Metabolites in vehicle-treated human BT-474 breast cancer cells (positive-mode LC-MS)

BT-474 is a human breast cancer cell line that is positive for HER2 and for estrogen and progesterone receptors, often called triple-positive. These are the control cells from a study of tamoxifen and trastuzumab. They were grown in serum-containing medium, exposed to the DMSO vehicle for 24 hours, then pelleted and extracted with acidified methanol. Small molecules were measured by reversed-phase liquid chromatography and mass spectrometry in positive ion mode and matched against a human metabolome library.

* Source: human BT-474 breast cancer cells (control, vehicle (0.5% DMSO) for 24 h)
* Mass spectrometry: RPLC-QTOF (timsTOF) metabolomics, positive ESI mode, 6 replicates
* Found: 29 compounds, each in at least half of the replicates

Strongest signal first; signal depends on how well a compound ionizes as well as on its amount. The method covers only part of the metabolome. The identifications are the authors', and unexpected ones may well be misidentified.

Rank	Metabolite
1	Glutathione
2	AMP
3	Deoxyguanosine
4	Spermine
5	Hypoxanthine
6	Adenosine 3',5'-diphosphate
7	Phenylalanine
8	CAR 5:0
9	Pyroglutamic acid
10	Acetylcarnitine
11	Sphingosine
12	Inosine
13	Guanosine
14	Tyrosine
15	Aspartyl-lysine
16	GMP
17	Uridine 5'-monophosphate
18	Creatine
19	CMP
20	Carnitine
21	Arginine
22	Isoleucine
23	Valine
24	dAMP
25	Leucine
26	Glutamic acid
27	Cytidine
28	Fucose
29	Betaine

Glutathione, the main cellular antioxidant, gives by far the strongest signal, followed by AMP and deoxyguanosine, then spermine and the purine base hypoxanthine. The nucleosides inosine and guanosine come lower down. Amino acids, acylcarnitines and sphingosine make up much of the rest. Ionization efficiency differs widely between compounds, so these intensities rank detectability rather than true concentrations.